== PPP5C (Serine/threonine-protein phosphatase), Sus scrofa [F1RM25] ==

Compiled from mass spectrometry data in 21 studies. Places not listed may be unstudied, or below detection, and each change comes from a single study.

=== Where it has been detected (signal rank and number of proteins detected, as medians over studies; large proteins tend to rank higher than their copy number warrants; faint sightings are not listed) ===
- cerebral cortex | no. 880 of 4600 (1 study)
- left atrium | no. 1000 of 5200 (1 study)
- pituitary gland | no. 1100 of 6400 (1 study)
- right ventricle | no. 990 of 5000 (1 study)
- fermented sausage (Sus scrofa with Lactococcus lactis) | no. 620 of 1900 (1 study)
- left ventricle | no. 1000 of 5000 (1 study)
- right atrium | no. 1100 of 5200 (1 study)
- endometrium | no. 1200 of 5100 (1 study)
- caudate nucleus | no. 1200 of 5100 (1 study)
- pancreatic ductal organoids | no. 1700 of 8300 (1 study)
- liver | no. 1500 of 5600 (1 study)
- heart left ventricle | no. 1400 of 3500 (1 study)
- granulosa cells | no. 1600 of 4300 (1 study)
- breast | no. 1200 of 2200 (1 study)
- anterior pituitary cells | no. 2000 of 6400 (1 study)
- pancreas | no. 2100 of 6500 (2 studies, 2000 to 2100)
- kidney | no. 1500 of 3300 (1 study)
- duodenum | no. 1600 of 3500 (1 study)
- peripheral blood mononuclear cells | no. 1500 of 2800 (1 study)
- skeletal muscle | no. 1700 of 3000 (1 study)
- longissimus dorsi muscle | no. 2400 of 5100 (1 study)
- stomach pylorus | no. 1800 of 3000 (1 study)
- lung upper lobe | no. 2000 of 2900 (1 study)
- lung | no. 2900 of 6100 (1 study)
- lung lower lobe | no. 2200 of 3200 (1 study)
- lung | no. 2700 of 4600 (1 study)

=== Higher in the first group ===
- longissimus dorsi muscle of small-body Lijiang pigs; 6 months vs 0 months old, small-body Lijiang pigs: 1.7× (n=3)